# CG17726, Protein arginine methyltransferase NDUFAF7 homolog, mitochondrial in Drosophila melanogaster

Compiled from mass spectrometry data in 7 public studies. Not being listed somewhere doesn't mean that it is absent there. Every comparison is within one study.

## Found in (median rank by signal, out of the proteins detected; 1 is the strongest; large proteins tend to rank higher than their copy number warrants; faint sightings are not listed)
testis | rank 1900 of 5700 (1 study)
flight muscle | rank 1300 of 2200 (1 study)
head | rank 2600 of 5800 (2 studies)

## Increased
P. entomophila infection (6 h) vs uninfected [dissected guts of adult male Drosophila melanogaster]: 2.1× (n=5)
P. entomophila infection (16 h) vs uninfected [dissected guts of adult male Drosophila melanogaster]: 2.5× (n=5)
P. entomophila infection (16 h) vs uninfected [dissected guts of adult female Drosophila melanogaster]: 2.6× (n=5)
heterozygous atg2 mutation vs mtDNA mutator alone [whole third instar Drosophila melanogaster larvae]: 1.8× (n=4)
heterozygous dilp1 mutation vs mtDNA mutator alone [whole third instar Drosophila melanogaster larvae]: 1.6× (n=4)
Fl(2)d knockdown vs lacZ control knockdown [Drosophila S2R+ cells]: quantified only in Fl(2)d knockdown (n=4)